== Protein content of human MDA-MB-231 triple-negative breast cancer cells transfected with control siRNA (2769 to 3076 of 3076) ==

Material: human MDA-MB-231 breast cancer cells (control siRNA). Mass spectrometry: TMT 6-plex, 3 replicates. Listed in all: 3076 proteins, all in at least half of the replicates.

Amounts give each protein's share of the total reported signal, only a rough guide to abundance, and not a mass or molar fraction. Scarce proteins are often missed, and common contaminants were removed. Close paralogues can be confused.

Rank,Gene name,Protein name,Abundance (ppm),Detected in
2769,UACA,Uveal autoantigen with coiled-coil domains and ankyrin repeats,13,3/3
2770,THOC1,THO complex subunit 1,13,3/3
2771,GYS1,"Glycogen [starch] synthase, muscle",12,3/3
2772,MEPCE,7SK snRNA methylphosphate capping enzyme,12,3/3
2773,GNE,Bifunctional UDP-N-acetylglucosamine 2-epimerase/N-acetylmannosamine kinase,12,3/3
2774,STRIP1,Striatin-interacting protein 1,12,3/3
2775,ISOC1,Isochorismatase domain-containing protein 1,12,3/3
2776,BNIP1,Vesicle transport protein SEC20,12,3/3
2777,FNTA,Protein farnesyltransferase/geranylgeranyltransferase type-1 subunit alpha,12,3/3
2778,TAOK3,Serine/threonine-protein kinase TAO3,12,3/3
2779,ABRAXAS2,BRISC complex subunit Abraxas 2,12,3/3
2780,ELP4,Elongator complex protein 4,12,3/3
2781,DHRS7B,Dehydrogenase/reductase SDR family member 7B,12,3/3
2782,ALG5,Dolichyl-phosphate beta-glucosyltransferase,12,3/3
2783,NHLRC2,NHL repeat-containing protein 2,12,3/3
2784,RBM34,RNA-binding protein 34,12,3/3
2785,CSNK1E,Casein kinase I isoform epsilon,12,3/3
2786,GCC2,GRIP and coiled-coil domain-containing protein 2,12,3/3
2787,NUDT2,Bis(5'-nucleosyl)-tetraphosphatase [asymmetrical],12,3/3
2788,RIN1,Ras and Rab interactor 1,12,3/3
2789,UBE4A,Ubiquitin conjugation factor E4 A,12,3/3
2790,NMD3,60S ribosomal export protein NMD3,12,3/3
2791,MVD,Diphosphomevalonate decarboxylase,12,3/3
2792,SMG7,Nonsense-mediated mRNA decay factor SMG7,12,3/3
2793,TRAPPC4,Trafficking protein particle complex subunit 4,12,3/3
2794,LPXN,Leupaxin,12,3/3
2795,ILKAP,Integrin-linked kinase-associated serine/threonine phosphatase 2C,12,3/3
2796,ALKBH8,tRNA (carboxymethyluridine(34)-5-O)-methyltransferase ALKBH8,11,3/3
2797,CASP2,Caspase-2,11,3/3
2798,INTS7,Integrator complex subunit 7,11,3/3
2799,TASOR,Protein TASOR,11,3/3
2800,MGLL,Monoglyceride lipase,11,3/3
2801,SKA3,Spindle and kinetochore-associated protein 3,11,3/3
2802,PYM1,Partner of Y14 and mago,11,3/3
2803,GSDME,Gasdermin-E,11,3/3
2804,KEAP1,Kelch-like ECH-associated protein 1,11,3/3
2805,DOHH,Deoxyhypusine hydroxylase,11,3/3
2806,PIP4K2C,Phosphatidylinositol 5-phosphate 4-kinase type-2 gamma,11,3/3
2807,WASL,Actin nucleation-promoting factor WASL,11,3/3
2808,PALS2,Protein PALS2,11,3/3
2809,PPP2R1B,Serine/threonine-protein phosphatase 2A 65 kDa regulatory subunit A beta isoform,11,3/3
2810,WDR3,WD repeat-containing protein 3,11,3/3
2811,CRNKL1,Crooked neck-like protein 1,11,3/3
2812,RBM10,RNA-binding protein 10,11,3/3
2813,RIF1,Telomere-associated protein RIF1,11,3/3
2814,SLC6A6,Sodium- and chloride-dependent taurine transporter,11,3/3
2815,TOP2B,DNA topoisomerase 2-beta,11,3/3
2816,EXOC8,Exocyst complex component 8,11,3/3
2817,CHD3,Chromodomain-helicase-DNA-binding protein 3,11,3/3
2818,SH3BP4,SH3 domain-binding protein 4,11,3/3
2819,POLD1,DNA polymerase delta catalytic subunit,10,3/3
2820,DNAAF5,Dynein axonemal assembly factor 5,10,3/3
2821,EXOSC3,Exosome complex component RRP40,10,3/3
2822,VPS26C,Vacuolar protein sorting-associated protein 26C,10,3/3
2823,PRRC2B,Protein PRRC2B,10,3/3
2824,TRIP13,Pachytene checkpoint protein 2 homolog,10,3/3
2825,MRPS18A,Large ribosomal subunit protein mL66,10,3/3
2826,C1orf198,Uncharacterized protein C1orf198,10,3/3
2827,YKT6,Synaptobrevin homolog YKT6,10,3/3
2828,MRPS27,Small ribosomal subunit protein mS27,10,3/3
2829,UBR5,E3 ubiquitin-protein ligase UBR5,10,3/3
2830,BTAF1,TATA-binding protein-associated factor 172,10,3/3
2831,THNSL1,Threonine synthase-like 1,10,3/3
2832,CD81,CD81 antigen,10,3/3
2833,TRAFD1,TRAF-type zinc finger domain-containing protein 1,10,3/3
2834,WDFY3,WD repeat and FYVE domain-containing protein 3,10,3/3
2835,BTBD10,BTB/POZ domain-containing protein 10,10,3/3
2836,ATP13A1,Endoplasmic reticulum transmembrane helix translocase,9.9,3/3
2837,SLAIN2,SLAIN motif-containing protein 2,9.9,3/3
2838,METTL13,eEF1A lysine and N-terminal methyltransferase,9.9,3/3
2839,TBC1D5,TBC1 domain family member 5,9.9,3/3
2840,PARP12,Protein mono-ADP-ribosyltransferase PARP12,9.8,3/3
2841,CLIC6,Chloride intracellular channel protein 6,9.8,3/3
2842,CSNK2A2,Casein kinase II subunit alpha',9.8,3/3
2843,PBXIP1,Pre-B-cell leukemia transcription factor-interacting protein 1,9.8,3/3
2844,EPS8,Epidermal growth factor receptor kinase substrate 8,9.8,3/3
2845,BRAT1,Integrator complex assembly factor BRAT1,9.7,3/3
2846,ZFP36L1,mRNA decay activator protein ZFP36L1,9.5,3/3
2847,FAM120B,Constitutive coactivator of peroxisome proliferator-activated receptor gamma,9.5,3/3
2848,EPN1,Epsin-1,9.5,3/3
2849,M6PR,Cation-dependent mannose-6-phosphate receptor,9.5,3/3
2850,CPSF1,Cleavage and polyadenylation specificity factor subunit 1,9.5,3/3
2851,MEAK7,MTOR-associated protein MEAK7,9.5,3/3
2852,EVI5L,EVI5-like protein,9.5,3/3
2853,KBTBD2,Kelch repeat and BTB domain-containing protein 2,9.4,3/3
2854,FRYL,Protein furry homolog-like,9.4,3/3
2855,RBM7,RNA-binding protein 7,9.4,3/3
2856,L3MBTL3,Lethal(3)malignant brain tumor-like protein 3,9.4,3/3
2857,RCHY1,RING finger and CHY zinc finger domain-containing protein 1,9.3,3/3
2858,VAMP2,Vesicle-associated membrane protein 2,9.3,3/3
2859,WDR33,pre-mRNA 3' end processing protein WDR33,9.3,3/3
2860,BIN3,Bridging integrator 3,9.3,3/3
2861,EP400,E1A-binding protein p400,9.3,3/3
2862,HGH1,Protein HGH1 homolog,9.3,3/3
2863,WDR62,WD repeat-containing protein 62,9.2,3/3
2864,KNL1,Outer kinetochore KNL1 complex subunit KNL1,9.1,3/3
2865,ZNF787,Zinc finger protein 787,9.1,3/3
2866,TAF4,Transcription initiation factor TFIID subunit 4,9,3/3
2867,SPTLC2,Serine palmitoyltransferase 2,9,3/3
2868,CDCA2,Cell division cycle-associated protein 2,8.9,3/3
2869,AKAP13,A-kinase anchor protein 13,8.9,3/3
2870,ESPL1,Separin,8.9,3/3
2871,POLR3C,DNA-directed RNA polymerase III subunit RPC3,8.9,3/3
2872,SURF2,Surfeit locus protein 2,8.9,3/3
2873,CNOT4,CCR4-NOT transcription complex subunit 4,8.8,3/3
2874,IFRD1,Interferon-related developmental regulator 1,8.8,3/3
2875,BCL10,B-cell lymphoma/leukemia 10,8.8,3/3
2876,SIRT1,NAD-dependent protein deacetylase sirtuin-1,8.7,3/3
2877,PWP2,Periodic tryptophan protein 2 homolog,8.7,3/3
2878,SMG1,Serine/threonine-protein kinase SMG1,8.5,3/3
2879,STIM1,Stromal interaction molecule 1,8.4,3/3
2880,MRPL44,Large ribosomal subunit protein mL44,8.4,3/3
2881,SYNM,Synemin,8.3,3/3
2882,HIF1AN,Hypoxia-inducible factor 1-alpha inhibitor,8.3,3/3
2883,GNL1,Guanine nucleotide-binding protein-like 1,8.3,3/3
2884,CRYBG1,Beta/gamma crystallin domain-containing protein 1,8.3,3/3
2885,NOL9,Polynucleotide 5'-hydroxyl-kinase NOL9,8.2,3/3
2886,MET,Hepatocyte growth factor receptor,8.1,3/3
2887,CARD6,Caspase recruitment domain-containing protein 6,8.1,3/3
2888,EXOC3,Exocyst complex component 3,8.1,3/3
2889,WDR83,WD repeat domain-containing protein 83,8,3/3
2890,XPO6,Exportin-6,8,3/3
2891,MINDY3,Ubiquitin carboxyl-terminal hydrolase MINDY-3,8,3/3
2892,URB2,Unhealthy ribosome biogenesis protein 2 homolog,8,3/3
2893,RAB29,Ras-related protein Rab-7L1,7.9,3/3
2894,PPP1R8,Nuclear inhibitor of protein phosphatase 1,7.8,3/3
2895,MRPS31,Small ribosomal subunit protein mS31,7.8,3/3
2896,DLG5,Disks large homolog 5,7.7,3/3
2897,BAZ2A,Bromodomain adjacent to zinc finger domain protein 2A,7.6,3/3
2898,FASTKD2,"FAST kinase domain-containing protein 2, mitochondrial",7.6,3/3
2899,PDPK1/PDPK2P,3-phosphoinositide-dependent protein kinase 1,7.6,3/3
2900,BRD2,Bromodomain-containing protein 2,7.6,3/3
2901,LPCAT1,Lysophosphatidylcholine acyltransferase 1,7.4,3/3
2902,ZNF593,Zinc finger protein 593,7.4,3/3
2903,ELP3,Elongator complex protein 3,7.3,3/3
2904,RPP30,Ribonuclease P protein subunit p30,7.3,3/3
2905,COMMD10,COMM domain-containing protein 10,7.2,3/3
2906,MYCBP2,E3 ubiquitin-protein ligase MYCBP2,7.1,3/3
2907,MKLN1,Muskelin,7.1,3/3
2908,GNA11/GNA14/GNAQ,Guanine nucleotide-binding protein subunit alpha-11,7.1,3/3
2909,MTSS2/MTSS1,Protein MTSS 2,7.1,3/3
2910,UTP6,U3 small nucleolar RNA-associated protein 6 homolog,7.1,3/3
2911,SPINT2,Kunitz-type protease inhibitor 2,7.1,3/3
2912,DDX52,Probable ATP-dependent RNA helicase DDX52,7,3/3
2913,GTF3C1,General transcription factor 3C polypeptide 1,7,3/3
2914,GTF3C4,General transcription factor 3C polypeptide 4,7,3/3
2915,MRPS11,Small ribosomal subunit protein uS11m,7,3/3
2916,AGRN,Agrin,6.9,3/3
2917,STAMBPL1,AMSH-like protease,6.8,3/3
2918,MRPL9,Large ribosomal subunit protein bL9m,6.8,3/3
2919,PNKP,Bifunctional polynucleotide phosphatase/kinase,6.8,3/3
2920,TIGAR,"Fructose-2,6-bisphosphatase TIGAR",6.8,3/3
2921,TIMM17A/TIMM17B,Mitochondrial import inner membrane translocase subunit Tim17-A,6.7,3/3
2922,WDR75,WD repeat-containing protein 75,6.7,3/3
2923,CTU2,Cytoplasmic tRNA 2-thiolation protein 2,6.7,3/3
2924,MRPS35,Small ribosomal subunit protein mS35,6.6,3/3
2925,WIZ,Protein Wiz,6.6,3/3
2926,PTK7,Inactive tyrosine-protein kinase 7,6.6,3/3
2927,PLPBP,Pyridoxal phosphate homeostasis protein,6.5,3/3
2928,OCRL,Inositol polyphosphate 5-phosphatase OCRL,6.5,3/3
2929,MVK,Mevalonate kinase,6.4,3/3
2930,CALCOCO1,Calcium-binding and coiled-coil domain-containing protein 1,6.4,3/3
2931,PXDN,Peroxidasin homolog,6.3,3/3
2932,RPS6KA3/RPS6KA1/RPS6KA6,Ribosomal protein S6 kinase alpha-3,6.3,3/3
2933,MRPL17,Large ribosomal subunit protein bL17m,6.2,3/3
2934,NAGK,N-acetyl-D-glucosamine kinase,6.2,3/3
2935,SLC38A10,Solute carrier family 38 member 10,6.2,3/3
2936,PPP1R7,Protein phosphatase 1 regulatory subunit 7,6.2,3/3
2937,CASP1,Caspase-1,6,3/3
2938,LAMC1,Laminin subunit gamma-1,6,3/3
2939,GIT2,ARF GTPase-activating protein GIT2,6,3/3
2940,ANKRD27,Ankyrin repeat domain-containing protein 27,5.9,3/3
2941,MPI,Mannose-6-phosphate isomerase,5.9,3/3
2942,ABCD4,Lysosomal cobalamin transporter ABCD4,5.9,3/3
2943,EHD2,EH domain-containing protein 2,5.8,3/3
2944,VPS37A,Vacuolar protein sorting-associated protein 37A,5.8,3/3
2945,SP1,Transcription factor Sp1,5.7,3/3
2946,RAPGEF6/RAPGEF2,Rap guanine nucleotide exchange factor 6,5.6,3/3
2947,APOBEC3B/APOBEC3C/APOBEC3A/…,DNA dC->dU-editing enzyme APOBEC-3B,5.6,3/3
2948,COG5,Conserved oligomeric Golgi complex subunit 5,5.6,3/3
2949,IGF2BP3,Insulin-like growth factor 2 mRNA-binding protein 3,5.6,3/3
2950,SH3RF1,E3 ubiquitin-protein ligase SH3RF1,5.5,3/3
2951,ZSWIM8,Zinc finger SWIM domain-containing protein 8,5.5,3/3
2952,NUBP1,Cytosolic Fe-S cluster assembly factor NUBP1,5.5,3/3
2953,TAF7,Transcription initiation factor TFIID subunit 7,5.4,3/3
2954,MYADM,Myeloid-associated differentiation marker,5.4,3/3
2955,NEDD4,E3 ubiquitin-protein ligase NEDD4,5.4,3/3
2956,CUL4A,Cullin-4A,5.3,3/3
2957,VEZT,Vezatin,5.3,3/3
2958,LARS2,"Leucine--tRNA ligase, mitochondrial",5.3,3/3
2959,MICAL2,[F-actin]-monooxygenase MICAL2,5.3,3/3
2960,CWC27,Spliceosome-associated protein CWC27 homolog,5.3,3/3
2961,THOC6,THO complex subunit 6,5.3,3/3
2962,EHBP1,EH domain-binding protein 1,5.2,3/3
2963,DNAJC13,DnaJ homolog subfamily C member 13,5.1,3/3
2964,TMEM115,Transmembrane protein 115,5,3/3
2965,RASA2,Ras GTPase-activating protein 2,5,3/3
2966,FHOD3,FH1/FH2 domain-containing protein 3,5,3/3
2967,AKAP8,A-kinase anchor protein 8,5,3/3
2968,RAB21,Ras-related protein Rab-21,4.9,3/3
2969,EXOC2,Exocyst complex component 2,4.9,3/3
2970,TNFAIP2,Tumor necrosis factor alpha-induced protein 2,4.8,3/3
2971,ZFYVE27,Protrudin,4.8,3/3
2972,STX3,Syntaxin-3,4.7,3/3
2973,ARHGEF17,Rho guanine nucleotide exchange factor 17,4.7,3/3
2974,ACBD3,Golgi resident protein GCP60,4.7,3/3
2975,MED7,Mediator of RNA polymerase II transcription subunit 7,4.6,3/3
2976,CDK12,Cyclin-dependent kinase 12,4.6,3/3
2977,CCDC117,Coiled-coil domain-containing protein 117,4.6,3/3
2978,KIFC1,Kinesin-like protein KIFC1,4.5,3/3
2979,TNC,Tenascin,4.5,3/3
2980,PITHD1,PITH domain-containing protein 1,4.5,3/3
2981,CSTF2T,Cleavage stimulation factor subunit 2 tau variant,4.5,3/3
2982,USP47,Ubiquitin carboxyl-terminal hydrolase 47,4.4,3/3
2983,BCAM,Basal cell adhesion molecule,4.4,3/3
2984,KIDINS220,Kinase D-interacting substrate of 220 kDa,4.4,3/3
2985,SIN3A,Paired amphipathic helix protein Sin3a,4.4,3/3
2986,ZZEF1,Zinc finger ZZ-type and EF-hand domain-containing protein 1,4.4,3/3
2987,RBM15,RNA-binding protein 15,4.4,3/3
2988,ATE1,Arginyl-tRNA--protein transferase 1,4.4,3/3
2989,TNIP1,TNFAIP3-interacting protein 1,4.2,3/3
2990,AHR,Aryl hydrocarbon receptor,4.1,3/3
2991,SMARCAD1,SWI/SNF-related matrix-associated actin-dependent regulator of chromatin subfamily A containing DEAD/H box 1,4.1,3/3
2992,TBC1D2B,TBC1 domain family member 2B,4.1,3/3
2993,BCR,Breakpoint cluster region protein,4.1,3/3
2994,KANK2,KN motif and ankyrin repeat domain-containing protein 2,4,3/3
2995,ZNF114,Zinc finger protein 114,4,3/3
2996,SAP30BP,SAP30-binding protein,4,3/3
2997,IFIT5,Interferon-induced protein with tetratricopeptide repeats 5,4,3/3
2998,EPM2AIP1,EPM2A-interacting protein 1,3.9,3/3
2999,CTDSPL2,CTD small phosphatase-like protein 2,3.9,3/3
3000,QTRT1,Queuine tRNA-ribosyltransferase catalytic subunit 1,3.9,3/3
3001,CDC6,Cell division control protein 6 homolog,3.9,3/3
3002,ZNF668,Zinc finger protein 668,3.8,3/3
3003,UBE3A,Ubiquitin-protein ligase E3A,3.8,3/3
3004,MECP2,Methyl-CpG-binding protein 2,3.8,3/3
3005,COX20,"Cytochrome c oxidase assembly protein COX20, mitochondrial",3.7,3/3
3006,MTR,Methionine synthase,3.6,3/3
3007,SETD1A,Histone-lysine N-methyltransferase SETD1A,3.6,3/3
3008,TMEM175,Endosomal/lysosomal proton channel TMEM175,3.6,3/3
3009,ECD,Protein ecdysoneless homolog,3.5,3/3
3010,NRDE2,Nuclear exosome regulator NRDE2,3.5,3/3
3011,SLC39A14,Metal cation symporter ZIP14,3.5,3/3
3012,TOE1,Target of EGR1 protein 1,3.5,3/3
3013,C3orf38,Uncharacterized protein C3orf38,3.4,3/3
3014,FOXK1,Forkhead box protein K1,3.4,3/3
3015,C11orf54,Ester hydrolase C11orf54,3.4,3/3
3016,CDKN1A,Cyclin-dependent kinase inhibitor 1,3.3,3/3
3017,SUN2,SUN domain-containing protein 2,3.3,3/3
3018,FBXL17,F-box/LRR-repeat protein 17,3.2,3/3
3019,ERC1,ELKS/Rab6-interacting/CAST family member 1,3.2,3/3
3020,CMAS,N-acylneuraminate cytidylyltransferase,3.2,3/3
3021,TTYH3,Protein tweety homolog 3,3.2,3/3
3022,DNAJC17,DnaJ homolog subfamily C member 17,3.2,3/3
3023,MICOS13,MICOS complex subunit MIC13,3.2,3/3
3024,FAM177A1,Protein FAM177A1,3.2,3/3
3025,PMF1,Polyamine-modulated factor 1,3.1,3/3
3026,CAMK2G,Calcium/calmodulin-dependent protein kinase type II subunit gamma,3,3/3
3027,MYO18A,Unconventional myosin-XVIIIa,3,3/3
3028,AFAP1,Actin filament-associated protein 1,3,3/3
3029,INTS3,Integrator complex subunit 3,3,3/3
3030,GOLGA3,Golgin subfamily A member 3,2.9,3/3
3031,FAH,Fumarylacetoacetase,2.8,3/3
3032,RNF113A,E3 ubiquitin-protein ligase RNF113A,2.8,3/3
3033,ETV3,ETS translocation variant 3,2.7,3/3
3034,FHOD1,FH1/FH2 domain-containing protein 1,2.7,3/3
3035,SPAG1,Sperm-associated antigen 1,2.6,3/3
3036,CTTNBP2NL,CTTNBP2 N-terminal-like protein,2.6,3/3
3037,CMIP,C-Maf-inducing protein,2.6,3/3
3038,DHX34,Probable ATP-dependent RNA helicase DHX34,2.5,3/3
3039,PANK4,4'-phosphopantetheine phosphatase,2.4,3/3
3040,WARS2,"Tryptophan--tRNA ligase, mitochondrial",2.3,3/3
3041,WTAP,Pre-mRNA-splicing regulator WTAP,2.3,3/3
3042,ZBTB1,Zinc finger and BTB domain-containing protein 1,2.2,3/3
3043,AMOTL2,Angiomotin-like protein 2,2.2,3/3
3044,FAM162A,Protein FAM162A,2.1,3/3
3045,MRPS9,Small ribosomal subunit protein uS9m,2,3/3
3046,EIF4G3,Eukaryotic translation initiation factor 4 gamma 3,2,3/3
3047,MCCC1,"Methylcrotonoyl-CoA carboxylase subunit alpha, mitochondrial",2,3/3
3048,CMTM7,CKLF-like MARVEL transmembrane domain-containing protein 7,2,3/3
3049,DDX41,Probable ATP-dependent RNA helicase DDX41,1.9,3/3
3050,USP24,Ubiquitin carboxyl-terminal hydrolase 24,1.8,3/3
3051,RIMOC1,RAB7A-interacting MON1-CCZ1 complex subunit 1,1.8,3/3
3052,RALGAPB,Ral GTPase-activating protein subunit beta,1.8,3/3
3053,PIEZO1,Piezo-type mechanosensitive ion channel component 1,1.8,3/3
3054,TENM3,Teneurin-3,1.7,3/3
3055,AATF,Protein AATF,1.6,3/3
3056,THADA,tRNA (32-2'-O)-methyltransferase regulator THADA,1.4,3/3
3057,YIPF6,Protein YIPF6,1.3,3/3
3058,ECE1,Endothelin-converting enzyme 1,1.1,3/3
3059,HMOX1,Heme oxygenase 1,1.1,3/3
3060,TBC1D9B,TBC1 domain family member 9B,1,3/3
3061,NOP53,Ribosome biogenesis protein NOP53,0.95,3/3
3062,TGFB1I1,Transforming growth factor beta-1-induced transcript 1 protein,0.95,3/3
3063,POLE,DNA polymerase epsilon catalytic subunit A,0.89,3/3
3064,CYP51A1,Lanosterol 14-alpha demethylase,0.87,3/3
3065,APC,Adenomatous polyposis coli protein,0.86,3/3
3066,THBD,Thrombomodulin,0.81,3/3
3067,XPO4,Exportin-4,0.75,3/3
3068,HOOK3,Protein Hook homolog 3,0.7,3/3
3069,VEZF1,Vascular endothelial zinc finger 1,0.66,3/3
3070,POLK,DNA polymerase kappa,0.41,3/3
3071,STXBP2,Syntaxin-binding protein 2,0.38,3/3
3072,GSK3B,Glycogen synthase kinase-3 beta,0.36,3/3
3073,PIAS1,E3 SUMO-protein ligase PIAS1,0.33,3/3
3074,RNF6,E3 ubiquitin-protein ligase RNF6,0.23,3/3
3075,SPAG5,Sperm-associated antigen 5,0.2,3/3
3076,ATXN3,Ataxin-3,0.092,2/3